## NP_001161887.1 non-specific lipid-transfer protein in Sus scrofa

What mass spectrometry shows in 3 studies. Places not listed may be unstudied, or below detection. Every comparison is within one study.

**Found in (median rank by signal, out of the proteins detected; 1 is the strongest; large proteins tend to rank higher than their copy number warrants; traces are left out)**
heart; no. 540 of 1700 (1 study)
muscle satellite cells; no. 860 of 2700 (1 study)
skeletal muscle; no. 790 of 2100 (1 study)
skeletal muscle (upper arm); no. 1000 of 1600 (1 study)
skeletal muscle (thigh); no. 1100 of 1700 (1 study)